# DG O-40:7

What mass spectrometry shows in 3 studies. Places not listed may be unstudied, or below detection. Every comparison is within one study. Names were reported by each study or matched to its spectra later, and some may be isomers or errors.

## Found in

- MIA PaCa-2 cells (Homo sapiens) — 1 study
- cerebral cortex (Mus musculus) — 1 study
- liver (Mus musculus) — 1 study
- skeletal muscle (Mus musculus) — 1 study
- heart (Mus musculus) — 1 study

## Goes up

- heart of 75-day-old mice; high fat diet vs control diet, in CHCHD10 S55L heterozygous mice: 1.6-fold (n=8)
- liver of male C57BL/6J mice; aged (112 weeks) vs young (8 weeks): 2.8-fold (n=5)